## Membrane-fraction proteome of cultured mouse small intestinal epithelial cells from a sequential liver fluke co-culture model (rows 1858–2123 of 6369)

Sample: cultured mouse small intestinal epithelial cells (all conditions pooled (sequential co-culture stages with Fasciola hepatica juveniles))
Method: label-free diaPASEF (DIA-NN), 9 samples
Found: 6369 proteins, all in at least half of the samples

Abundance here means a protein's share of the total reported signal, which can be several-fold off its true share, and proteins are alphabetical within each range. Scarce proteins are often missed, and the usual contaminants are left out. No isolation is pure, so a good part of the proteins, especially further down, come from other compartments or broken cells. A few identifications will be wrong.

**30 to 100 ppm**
symbol,protein_id,name,annotated_in
Abcb8,Q9CXJ4,Mitochondrial potassium channel ATP-binding subunit,mitochondrion
Abcd3,P55096,ATP-binding cassette sub-family D member 3,peroxisome
Abcf1,Q6P542,ATP-binding cassette sub-family F member 1,cytoplasm and nucleus
Abraxas1,Q8BPZ8,BRCA1-A complex subunit Abraxas 1,nucleus
Acsf3,Q3URE1,"Malonate--CoA ligase ACSF3, mitochondrial",mitochondrion
Actl6a,Q9Z2N8,Actin-like protein 6A,nucleus
Actr10,Q9QZB7,Actin-related protein 10,cytoplasm and cytoskeleton
Adam15,O88839,Disintegrin and metalloproteinase domain-containing protein 15,endomembrane system and cell junction
Afap1,Q80YS6,Actin filament-associated protein 1,cytoplasm and cytoskeleton
Afg3l2,Q8JZQ2,Mitochondrial inner membrane m-AAA protease component AFG3L2,mitochondrion
Agk,Q9ESW4,"Acylglycerol kinase, mitochondrial",mitochondrion
Agpat4,Q8K4X7,1-acyl-sn-glycerol-3-phosphate acyltransferase delta,endoplasmic reticulum
Ahcy,P50247,Adenosylhomocysteinase,cytoplasm and melanosome
Ahcyl2/Ahcyl1,Q68FL4,Putative adenosylhomocysteinase 3,cytoplasm and microsome
Aimp2,Q8R010,Aminoacyl tRNA synthase complex-interacting multifunctional protein 2,cytoplasm and cytosol
Akap11,E9Q777,A kinase anchor protein 11,
Akr1e2,Q9DCT1,"1,5-anhydro-D-fructose reductase",cytoplasm
Aldh3b1,Q80VQ0,Aldehyde dehydrogenase family 3 member B1,cell membrane
Anapc1,P53995,Anaphase-promoting complex subunit 1,
Ano10,Q8BH79,Anoctamin-10,cell membrane
Anp32b,Q9EST5,Acidic leucine-rich nuclear phosphoprotein 32 family member B,nucleus
Antxr2,Q6DFX2,Anthrax toxin receptor 2,membrane
Anxa6,P14824,Annexin A6,cytoplasm and melanosome
Anxa7,Q07076,Annexin A7,
Apoo,Q9DCZ4,MICOS complex subunit Mic26,mitochondrion and endoplasmic reticulum
Atp13a1,Q9EPE9,Endoplasmic reticulum transmembrane helix translocase,endoplasmic reticulum
Banf1,O54962,Barrier-to-autointegration factor,nucleus and chromosome
Bola3,Q8CEI1,BolA-like protein 3,mitochondrion
Bop1,P97452,Ribosome biogenesis protein BOP1,nucleus and nucleolus
Bysl,O54825,Bystin,cytoplasm and nucleus
Ca5b,Q9QZA0,"Carbonic anhydrase 5B, mitochondrial",mitochondrion
Ca9,Q8VHB5,Carbonic anhydrase 9,nucleus and nucleolus
Ccnd1,P25322,G1/S-specific cyclin-D1,nucleus and cytoplasm
Cdc16,Q8R349,Cell division cycle protein 16 homolog,
Cdk1,P11440,Cyclin-dependent kinase 1,nucleus and cytoplasm
Cdk16/Cdk17,Q04735,Cyclin-dependent kinase 16,cytoplasm and cytoplasmic vesicle
Cdk17,Q8K0D0,Cyclin-dependent kinase 17,
Cdk5rap3,Q99LM2,CDK5 regulatory subunit-associated protein 3,endoplasmic reticulum and cytoplasm
Cemip2,Q5FWI3,Cell surface hyaluronidase,cell membrane
Cers5,Q9D6K9,Ceramide synthase 5,endoplasmic reticulum
Cfap20,Q8BTU1,Cilia- and flagella-associated protein 20,nucleus and cytoplasm
Cfap45,Q9D9U9,Cilia- and flagella-associated protein 45,cytoplasm and cytoskeleton
Chchd4,Q8VEA4,Mitochondrial intermembrane space import and assembly protein 40,mitochondrion
Chd4,Q6PDQ2,Chromodomain-helicase-DNA-binding protein 4,nucleus and cytoplasm
Chmp6,P0C0A3,Charged multivesicular body protein 6,endomembrane system and endosome membrane
Chpf2,Q3UU43,Hexosyltransferase,
Ckap5,A2AGT5,Cytoskeleton-associated protein 5,cytoplasm and cytoskeleton
Coasy,Q9DBL7,Bifunctional coenzyme A synthase,cytoplasm and mitochondrion
Coq6,Q8R1S0,"Ubiquinone biosynthesis monooxygenase COQ6, mitochondrial",mitochondrion and Golgi
Cpsf2,O35218,Cleavage and polyadenylation specificity factor subunit 2,nucleus
Csnk1a1,Q8BK63,Casein kinase I isoform alpha,cytoplasm and cytoskeleton
Csnk2a2,O54833,Casein kinase II subunit alpha',nucleus and cytoplasm
Csrp1,P97315,Cysteine and glycine-rich protein 1,nucleus
Ctps1,P70698,CTP synthase 1,cytoplasm and cytosol
Cyfip2/Cyfip1,Q5SQX6,Cytoplasmic FMR1-interacting protein 2,cytoplasm and nucleus
Cyp3a13,Q64464,Cytochrome P450 3A13,endoplasmic reticulum and microsome membrane
Cyth2/Cyth1,P63034,Cytohesin-2,cell membrane and cytoplasm
Dbnl,Q62418,Drebrin-like protein,cytoplasm and cytoskeleton
Ddx3x,Q62167,ATP-dependent RNA helicase DDX3X,cell membrane and nucleus
Dhodh,O35435,"Dihydroorotate dehydrogenase (quinone), mitochondrial",mitochondrion
Dhx30,Q99PU8,ATP-dependent RNA helicase DHX30,cytoplasm and mitochondrion
Dnajc5,P60904,DnaJ homolog subfamily C member 5,cytoplasm and cytosol
Dpm3,Q9D1Q4,Dolichol-phosphate mannosyltransferase subunit 3,endoplasmic reticulum
Dync1li2,Q6PDL0,Cytoplasmic dynein 1 light intermediate chain 2,cytoplasm and cytoskeleton
Eif1ax,Q8BMJ3,"Eukaryotic translation initiation factor 1A, X-chromosomal",cytoplasm
Eif4b,Q8BGD9,Eukaryotic translation initiation factor 4B,
Emc10,Q3TAS6,ER membrane protein complex subunit 10,secreted and endoplasmic reticulum
Emc4,Q9CZX9,ER membrane protein complex subunit 4,endoplasmic reticulum
Enpp3,Q6DYE8,Ectonucleotide pyrophosphatase/phosphodiesterase family member 3,cell membrane and apical cell membrane
Eny2,Q9JIX0,Transcription and mRNA export factor ENY2,nucleus and nucleoplasm
Epn1,Q80VP1,Epsin-1,cytoplasm and cell membrane
Erbin,Q80TH2,Erbin,cell junction and hemidesmosome
Erg28,Q9ERY9,Ergosterol biosynthetic protein 28 homolog,endoplasmic reticulum
Erlin1,Q91X78,Erlin-1,endoplasmic reticulum
Exoc8,Q6PGF7,Exocyst complex component 8,cytoplasm and perinuclear region
FAM120A,Q6A0A9,Constitutive coactivator of PPAR-gamma-like protein 1,cytoplasm and cell membrane
Farsa,Q8C0C7,Phenylalanine--tRNA ligase alpha subunit,cytoplasm
Fkbp4,P30416,Peptidyl-prolyl cis-trans isomerase FKBP4,cytoplasm and cytosol
Frmd8,Q3UFK8,FERM domain-containing protein 8,cytoplasm and cytosol
Fxr2,Q9WVR4,RNA-binding protein FXR2,cytoplasm and cytoplasmic ribonucleoprotein granule
Fxyd5,P97808,FXYD domain-containing ion transport regulator 5,cell membrane and basolateral cell membrane
Gcn1,E9PVA8,Stalled ribosome sensor GCN1,cytoplasm
Get1,Q8K0D7,Guided entry of tail-anchored proteins factor 1,endoplasmic reticulum
Glb1,P23780,Beta-galactosidase,lysosome
Gm5478,A0A2R8VHP3,Predicted pseudogene 5478,
Gmps,Q3THK7,GMP synthase [glutamine-hydrolyzing],cytoplasm and cytosol
Golga7,Q91W53,Golgin subfamily A member 7,Golgi
Golph3,Q9CRA5,Golgi phosphoprotein 3,Golgi and mitochondrion
Gosr1,O88630,Golgi SNAP receptor complex member 1,Golgi
Gosr2,O35166,Golgi SNAP receptor complex member 2,Golgi and endoplasmic reticulum
Got1,P05201,"Aspartate aminotransferase, cytoplasmic",cytoplasm
Gps1,Q99LD4,COP9 signalosome complex subunit 1,cytoplasm and nucleus
Gpx8,Q9D7B7,Probable glutathione peroxidase 8,membrane
Gramd4,Q8CB44,GRAM domain-containing protein 4,mitochondrion and endoplasmic reticulum
Grsf1,Q8C5Q4,G-rich sequence factor 1,mitochondrion
Gstz1,Q9WVL0,Maleylacetoacetate isomerase,cytoplasm
Gtf2i,Q9ESZ8,General transcription factor II-I,cytoplasm and nucleus
Hacd3,Q8K2C9,Very-long-chain (3R)-3-hydroxyacyl-CoA dehydratase 3,endoplasmic reticulum
Hgs,Q99LI8,Hepatocyte growth factor-regulated tyrosine kinase substrate,cytoplasm and early endosome membrane
Hint1,P70349,Adenosine 5'-monophosphoramidase HINT1,cytoplasm and nucleus
Hmgcs1,Q8JZK9,"Hydroxymethylglutaryl-CoA synthase, cytoplasmic",cytoplasm
Hnrnph3,D3YWT1,Heterogeneous nuclear ribonucleoprotein H3,
Homer3,Q99JP6,Homer protein homolog 3,cytoplasm and postsynaptic density
Hras,Q61411,GTPase HRas,cell membrane and Golgi
Hspg2,Q05793,Basement membrane-specific heparan sulfate proteoglycan core protein,secreted and extracellular space
Insrr,Q9WTL4,Insulin receptor-related protein,membrane
Ints11,Q9CWS4,Integrator complex subunit 11,nucleus and cytoplasm
Ipo5,Q8BKC5,Importin-5,cytoplasm and nucleus
Isca1,Q9D924,"Iron-sulfur cluster assembly 1 homolog, mitochondrial",mitochondrion
Isca2,Q9DCB8,"Iron-sulfur cluster assembly 2 homolog, mitochondrial",mitochondrion
Itgb2,P11835,Integrin beta-2,cell membrane and membrane raft
Kank3,Q9Z1P7,KN motif and ankyrin repeat domain-containing protein 3,
Kif2a,P28740,Kinesin-like protein KIF2A,cytoplasm and cytoskeleton
Lama5,Q61001,Laminin subunit alpha-5,secreted and extracellular space
Lars1,Q8BMJ2,"Leucine--tRNA ligase, cytoplasmic",cytoplasm
Lars2,Q8VDC0,"Probable leucine--tRNA ligase, mitochondrial",mitochondrion
Las1l,A2BE28,Ribosomal biogenesis protein LAS1L,nucleus and nucleolus
Lsm12,Q9D0R8,Protein LSM12,cytoplasm
Man2b2,O54782,Epididymis-specific alpha-mannosidase,secreted
Map1b,P14873,Microtubule-associated protein 1B,cytoplasm and cytoskeleton
Mars2,Q499X9,"Methionine--tRNA ligase, mitochondrial",mitochondrion
Mccc1,Q99MR8,"Methylcrotonoyl-CoA carboxylase subunit alpha, mitochondrial",mitochondrion
Mcm6,P97311,DNA replication licensing factor MCM6,nucleus and chromosome
Memo1,Q91VH6,Protein MEMO1,
Mettl9,Q9EPL4,Protein-L-histidine N-pros-methyltransferase,endoplasmic reticulum and mitochondrion
Mia2,Q91ZV0,Melanoma inhibitory activity protein 2,endoplasmic reticulum
Micu1,Q8VCX5,"Calcium uptake protein 1, mitochondrial",mitochondrion
Mrm3,Q5ND52,"rRNA methyltransferase 3, mitochondrial",mitochondrion
Mrpl16,Q99N93,Large ribosomal subunit protein uL16m,mitochondrion
Mrpl27,Q99N92,Large ribosomal subunit protein bL27m,mitochondrion
Mrpl30,Q9D7N6,Large ribosomal subunit protein uL30m,mitochondrion
Mrpl34,Q99N91,Large ribosomal subunit protein bL34m,mitochondrion
Mrpl50,Q8VDT9,Large ribosomal subunit protein mL50,mitochondrion
Mrps11,Q9DCA2,Small ribosomal subunit protein uS11m,mitochondrion
Mrps14,Q9CR88,Small ribosomal subunit protein uS14m,mitochondrion
Msln,Q61468,Mesothelin,cell membrane and Golgi
Msmo1,Q9CRA4,Methylsterol monooxygenase 1,endoplasmic reticulum
Mtif2,Q91YJ5,"Translation initiation factor IF-2, mitochondrial",mitochondrion
Naa15,Q80UM3,"N-alpha-acetyltransferase 15, NatA auxiliary subunit",cytoplasm and nucleus
Ndufa9,Q9DC69,"NADH dehydrogenase [ubiquinone] 1 alpha subcomplex subunit 9, mitochondrial",mitochondrion
Ndufb4,Q9CQC7,NADH dehydrogenase [ubiquinone] 1 beta subcomplex subunit 4,mitochondrion
Ndufb6,Q3UIU2,NADH dehydrogenase [ubiquinone] 1 beta subcomplex subunit 6,mitochondrion
Nhp2,Q9CRB2,H/ACA ribonucleoprotein complex subunit 2,nucleus and nucleolus
Nif3l1,Q9EQ80,NIF3-like protein 1,cytoplasm and nucleus
Nipsnap3b,Q9CQE1,Protein NipSnap homolog 3B,cytoplasm and cytosol
Nisch,Q80TM9,Nischarin,cell membrane and cytoplasm
Nol10,Q5RJG1,Nucleolar protein 10,nucleus and nucleolus
Nop10,Q9CQS2,H/ACA ribonucleoprotein complex subunit 3,nucleus and nucleolus
Npr1,P18293,Atrial natriuretic peptide receptor 1,membrane
Nsfl1c,Q9CZ44,NSFL1 cofactor p47,nucleus and Golgi
Nup188,Q6ZQH8,Nucleoporin NUP188,nucleus and nuclear pore complex
Ociad2,Q9D8W7,OCIA domain-containing protein 2,endosome and mitochondrion
Opa3,Q505D7,Optic atrophy 3 protein homolog,mitochondrion
Oxa1l,Q8BGA9,Mitochondrial inner membrane protein OXA1L,mitochondrion
Pacsin2,Q9WVE8,Protein kinase C and casein kinase substrate in neurons protein 2,cytoplasm and cytoskeleton
Parl,Q5XJY4,"Presenilin-associated rhomboid-like protein, mitochondrial",mitochondrion and nucleus
Parn,Q8VDG3,Poly(A)-specific ribonuclease PARN,nucleus and cytoplasm
Pcmt1,P23506,Protein-L-isoaspartate(D-aspartate) O-methyltransferase,cytoplasm and cytosol
Pde12,Q3TIU4,"2',5'-phosphodiesterase 12",mitochondrion
Pdk3,Q922H2,"[Pyruvate dehydrogenase (acetyl-transferring)] kinase isozyme 3, mitochondrial",mitochondrion
Pdxdc1,Q99K01,Pyridoxal-dependent decarboxylase domain-containing protein 1,
Pdzd8,B9EJ80,PDZ domain-containing protein 8,endoplasmic reticulum
Pfkm,P47857,"ATP-dependent 6-phosphofructokinase, muscle type",cytoplasm and cell projection
Pi4ka,E9Q3L2,Phosphatidylinositol 4-kinase alpha,cytoplasm and cell membrane
Pigt,Q8BXQ2,GPI-anchor transamidase component PIGT,endoplasmic reticulum
Pisd,Q8BSF4,"Phosphatidylserine decarboxylase proenzyme, mitochondrial",mitochondrion and cytoplasm
Plaa,P27612,Phospholipase A-2-activating protein,nucleus and cytoplasm
Pogz,Q8BZH4,Pogo transposable element with ZNF domain,nucleus and chromosome
Ppan,Q91YU8,Suppressor of SWI4 1 homolog,nucleus and nucleolus
Ppfibp1,Q8C8U0,Liprin-beta-1,cytoplasm and cell cortex
Ppid,Q9CR16,Peptidyl-prolyl cis-trans isomerase D,cytoplasm and nucleus
Ppil1,Q9D0W5,Peptidyl-prolyl cis-trans isomerase-like 1,nucleus
Ppp1r12a,Q9DBR7,Protein phosphatase 1 regulatory subunit 12A,cytoplasm and cytoskeleton
Ppp2ca,P63330,Serine/threonine-protein phosphatase 2A catalytic subunit alpha isoform,cytoplasm and nucleus
Pros1,Q08761,Vitamin K-dependent protein S,secreted
Prpf38a,Q4FK66,Pre-mRNA-splicing factor 38A,nucleus
Prrc2c,Q3TLH4,Protein PRRC2C,cytoplasm and stress granule
Psme3,P61290,Proteasome activator complex subunit 3,nucleus and cytoplasm
Ptbp3,Q8BHD7,Polypyrimidine tract-binding protein 3,
Ptrh2,Q8R2Y8,"Peptidyl-tRNA hydrolase 2, mitochondrial",mitochondrion
Qdpr,Q8BVI4,Dihydropteridine reductase,
Rab12,P35283,Ras-related protein Rab-12,recycling endosome membrane and lysosome
Rab22a,P35285,Ras-related protein Rab-22A,endosome membrane and cell membrane
Rab43,Q8CG50,Ras-related protein Rab-43,cytoplasmic vesicle and phagosome
Rap2c,Q8BU31,Ras-related protein Rap-2c,cytoplasm and recycling endosome membrane
Rbm4b,Q8VE92,RNA-binding protein 4B,nucleus and nucleolus
Rbm7,Q9CQT2,RNA-binding protein 7,nucleus and nucleoplasm
Rheb,Q921J2,GTP-binding protein Rheb,endomembrane system and lysosome
Ripor1,Q68FE6,Rho family-interacting cell polarization regulator 1,cytoplasm and Golgi
Rnf2,Q9CQJ4,E3 ubiquitin-protein ligase RING2,nucleus and cytoplasm
Rp2,Q9EPK2,Protein XRP2,cell membrane and cell projection
Rraga,Q80X95,Ras-related GTP-binding protein A,cytoplasm and nucleus
Rrp9,Q91WM3,U3 small nucleolar RNA-interacting protein 2,nucleus and nucleolus
Sart3,Q9JLI8,"Spliceosome associated factor 3, U4/U6 recycling protein",nucleus and nucleoplasm
Scamp1,Q8K021,Secretory carrier-associated membrane protein 1,Golgi and recycling endosome membrane
Sdhaf4,Q8BTE0,"Succinate dehydrogenase assembly factor 4, mitochondrial",mitochondrion
Senp1,P59110,Sentrin-specific protease 1,nucleus and cytoplasm
Sh3bp4,Q921I6,SH3 domain-binding protein 4,membrane and clathrin-coated pit
Sh3glb1,Q9JK48,Endophilin-B1,cytoplasm and Golgi
Skic8,Q9ERF3,Superkiller complex protein 8,nucleus and cytoplasm
Slc16a1,P53986,Monocarboxylate transporter 1,cell membrane and basolateral cell membrane
Slc25a17,O70579,Peroxisomal membrane protein PMP34,cytoplasm and peroxisome
Slc25a30,Q9CR58,Kidney mitochondrial carrier protein 1,mitochondrion
Slc30a7,Q9JKN1,Zinc transporter 7,Golgi and cytoplasmic vesicle
Slc35b2,Q91ZN5,Adenosine 3'-phospho 5'-phosphosulfate transporter 1,Golgi
Slc66a3,Q8C6U2,Solute carrier family 66 member 3,membrane
Smc2,Q8CG48,Structural maintenance of chromosomes protein 2,nucleus and cytoplasm
Snw1,Q9CSN1,SNW domain-containing protein 1,nucleus
Snx6,Q6P8X1,Sorting nexin-6,early endosome membrane and cytoplasmic vesicle
Soat1,Q61263,Sterol O-acyltransferase 1,endoplasmic reticulum
Sorbs1,Q62417,Sorbin and SH3 domain-containing protein 1,cell junction and adherens junction
Specc1,Q5SXY1,Cytospin-B,nucleus and membrane
Srp9,P49962,Signal recognition particle 9 kDa protein,cytoplasm
Stub1,Q9WUD1,E3 ubiquitin-protein ligase CHIP,cytoplasm and nucleus
Stx4,P70452,Syntaxin-4,cell membrane and cell projection
Stxbp1,O08599,Syntaxin-binding protein 1,cytoplasm and cytosol
Supt16h,Q920B9,FACT complex subunit SPT16,nucleus and chromosome
Tap2,P36371,Antigen peptide transporter 2,endoplasmic reticulum
Tapbp,Q9R233,Tapasin,endoplasmic reticulum
Tapt1,Q4VBD2,Transmembrane anterior posterior transformation protein 1,cytoplasm and cytoskeleton
Tcea1,P10711,Transcription elongation factor A protein 1,nucleus
Tfam,P40630,"Transcription factor A, mitochondrial",mitochondrion and nucleus
Tfb1m,Q8JZM0,"Dimethyladenosine transferase 1, mitochondrial",mitochondrion
Tfg,Q9Z1A1,TFG protein,
Tfpi,O54819,Tissue factor pathway inhibitor,secreted
Tgfb1,P04202,Transforming growth factor beta-1 proprotein,secreted and extracellular space
Thoc1,Q8R3N6,THO complex subunit 1,nucleus and nucleoplasm
Thoc5,Q8BKT7,THO complex subunit 5 homolog,nucleus and cytoplasm
Timp3,P39876,Metalloproteinase inhibitor 3,secreted and extracellular space
Tmbim6,Q9D2C7,Bax inhibitor 1,endoplasmic reticulum
Tmed1,Q3V009,Transmembrane emp24 domain-containing protein 1,cell membrane and endoplasmic reticulum
Tmem126a,Q9D8Y1,Transmembrane protein 126A,mitochondrion
Tmem242,Q8VCR3,Transmembrane protein 242,mitochondrion
Tmem30a,Q8VEK0,Cell cycle control protein 50A,membrane and cell membrane
Tmem38b,Q9DAV9,Trimeric intracellular cation channel type B,endoplasmic reticulum
Tmem87a,Q8BXN9,Transmembrane protein 87A,cell membrane and Golgi
Tmf1,B9EKI3,TATA element modulatory factor,cytoplasm and nucleus
Tmx2,Q9D710,Thioredoxin-related transmembrane protein 2,endoplasmic reticulum and mitochondrion
Tnpo1,Q8BFY9,Transportin-1,cytoplasm and nucleus
Tnpo2,Q99LG2,Transportin-2,cytoplasm and nucleus
Top1,Q04750,DNA topoisomerase 1,nucleus and nucleolus
Tor3a,Q9ER38,Torsin-3A,cytoplasm and endoplasmic reticulum
Trappc4,Q9ES56,Trafficking protein particle complex subunit 4,postsynaptic cell membrane and Golgi
Triobp,Q99KW3,TRIO and F-actin-binding protein,nucleus and cytoplasm
Tspan3,Q9QY33,Tetraspanin-3,membrane
Ube2j1,Q9JJZ4,Ubiquitin-conjugating enzyme E2 J1,endoplasmic reticulum
Ubl5,Q9EPV8,Ubiquitin-like protein 5,cytoplasm and nucleus
Uqcc3,Q8K2T4,Ubiquinol-cytochrome-c reductase complex assembly factor 3,mitochondrion
Uso1,Q9Z1Z0,General vesicular transport factor p115,cytoplasm and cytosol
Usp14,Q9JMA1,Ubiquitin carboxyl-terminal hydrolase 14,cytoplasm and cell membrane
Usp39,Q3TIX9,Ubiquitin carboxyl-terminal hydrolase 39,nucleus
Utp15,Q8C7V3,U3 small nucleolar RNA-associated protein 15 homolog,nucleus and nucleolus
Vamp5,Q9Z2P8,Vesicle-associated membrane protein 5,cell membrane and endomembrane system
Vars2,Q3U2A8,"Valine--tRNA ligase, mitochondrial",mitochondrion
Vldlr,P98156,Very low-density lipoprotein receptor,membrane and clathrin-coated pit
Vps26b,Q8C0E2,Vacuolar protein sorting-associated protein 26B,cytoplasm and membrane
Vti1a,O89116,Vesicle transport through interaction with t-SNAREs homolog 1A,Golgi
Wbp2,P97765,WW domain-binding protein 2,cytoplasm and nucleus
Wdr12,Q9JJA4,Ribosome biogenesis protein WDR12,nucleus and nucleolus
Wdr43,Q6ZQL4,WD repeat-containing protein 43,nucleus and nucleolus
Wfs1,P56695,Wolframin,endoplasmic reticulum and cytoplasmic vesicle
Wls,Q6DID7,Protein wntless homolog,Golgi and cytoplasmic vesicle membrane
Wnk1,P83741,Serine/threonine-protein kinase WNK1,cytoplasm and nucleus
Zc3h14,Q8BJ05,Zinc finger CCCH domain-containing protein 14,nucleus
Zdhhc13,Q9CWU2,Palmitoyltransferase ZDHHC13,Golgi and cytoplasmic vesicle membrane
Znf148,Q61624,Zinc finger protein 148,nucleus